# DruE-3xFLAG co-immunoprecipitation partners in uninfected Escherichia coli ATCC 8739

Druantia is a bacterial anti-phage defence system, and DruE is its large helicase-domain protein. Here the chromosomal druEH genes of Escherichia coli ATCC 8739 were deleted and DruE was supplied from a plasmid, either carrying a C-terminal triple FLAG tag or untagged. Anti-FLAG pull-downs from uninfected cultures of both strains were compared to find proteins that co-purify specifically with tagged DruE.

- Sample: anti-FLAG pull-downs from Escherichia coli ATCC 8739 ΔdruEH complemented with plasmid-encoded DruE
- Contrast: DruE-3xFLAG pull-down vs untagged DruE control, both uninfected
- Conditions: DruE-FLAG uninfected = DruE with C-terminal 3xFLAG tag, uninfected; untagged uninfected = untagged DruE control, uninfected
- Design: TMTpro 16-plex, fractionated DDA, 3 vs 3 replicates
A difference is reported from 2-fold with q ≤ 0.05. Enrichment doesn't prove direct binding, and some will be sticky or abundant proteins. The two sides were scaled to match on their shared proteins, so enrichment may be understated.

Of 1204 proteins compared, 7 were enriched.

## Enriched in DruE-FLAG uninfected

| gene or accession | protein id | factor |
| --- | --- | --- |
| serA | NC_010468.1_prot_WP_001151604.1_819 | 9.6× |
| P4266_DruE | P4266_DruE | 7.3× |
| rcdB | NC_010468.1_prot_WP_001338712.1_201 | 4.9× |
| NC_010468.1_prot_WP_012304922.1_4038 | NC_010468.1_prot_WP_012304922.1_4038 | 4.6× |
| oppD | NC_010468.1_prot_WP_000110945.1_2473 | 2.4× |
| cysD | NC_010468.1_prot_WP_000372108.1_991 | 2.4× |
| cysN | NC_010468.1_prot_WP_001090386.1_992 | 2.2× |

DruE itself is strongly enriched, as expected for the bait. The short list of co-enriched host proteins includes the serine-biosynthesis enzyme SerA, the transcriptional regulator RcdB and both subunits of ATP sulfurylase, CysD and CysN, which act together in sulfate activation. Co-purification does not show whether these proteins bind DruE directly.